Xenopus tropicalis cndp2 (CNDP dipeptidase 2 (Metallopeptidase M20 family))

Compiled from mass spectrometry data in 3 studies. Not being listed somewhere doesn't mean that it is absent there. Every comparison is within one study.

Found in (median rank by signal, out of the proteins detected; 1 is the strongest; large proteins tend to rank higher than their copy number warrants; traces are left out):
- embryo: no. 99 of 1900 (1 study)
- back skin: no. 170 of 2100 (1 study)
- toe tip: no. 360 of 2300 (1 study)
- toe tip with claw: no. 530 of 2100 (1 study)

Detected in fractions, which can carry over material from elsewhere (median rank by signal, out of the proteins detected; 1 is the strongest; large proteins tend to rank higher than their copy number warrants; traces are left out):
- skin, stratum corneum: no. 160 of 1200 (1 study)

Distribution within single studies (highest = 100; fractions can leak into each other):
- back skin 100, toe tip 34, toe tip with claw 24

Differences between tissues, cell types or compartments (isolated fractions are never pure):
- Xenopus tropicalis | clawless outer toe tips vs back skin | 2.9× lower (n=3)
- Xenopus tropicalis | clawed inner toe tips vs back skin | 4.1× lower (n=3)